Title: CLIP1, Uncharacterized protein in Cavia porcellus

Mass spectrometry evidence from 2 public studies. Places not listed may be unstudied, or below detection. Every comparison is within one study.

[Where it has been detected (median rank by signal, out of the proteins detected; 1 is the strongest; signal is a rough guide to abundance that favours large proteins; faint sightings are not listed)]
sclera  #230 of 6100 (1 study)
choroid  #240 of 6700 (1 study)
retina  #300 of 6600 (1 study)

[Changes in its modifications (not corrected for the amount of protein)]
S204 phosphorylation (XP_013000241.1): aortic constriction plus isoproterenol heart failure vs sham control — left ventricle free wall of guinea pig hearts — 1.6x higher (n=4)